## Schizosaccharomyces pombe efg1 rRNA-processing protein efg1 [Q09867]

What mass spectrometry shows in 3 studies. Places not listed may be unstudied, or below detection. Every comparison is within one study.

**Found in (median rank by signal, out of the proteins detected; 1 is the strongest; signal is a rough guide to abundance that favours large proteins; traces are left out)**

cultured cells [no. 1700 of 3600 (1 study)]

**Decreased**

phosphate-free medium for 4 h vs before starvation — Schizosaccharomyces pombe whole-cell lysates — 1.5x
phosphate-free medium for 8 h vs before starvation — Schizosaccharomyces pombe whole-cell lysates — 2.5x
phosphate-free medium for 12 h vs before starvation — Schizosaccharomyces pombe whole-cell lysates — 3.7x
phosphate-free medium for 24 h vs before starvation — Schizosaccharomyces pombe whole-cell lysates — 4.7x
phosphate starvation for 12 h vs phosphate-replete medium — culture medium of Schizosaccharomyces pombe cells grown in defined synthetic medium for 12 h — 2.7x (n=3)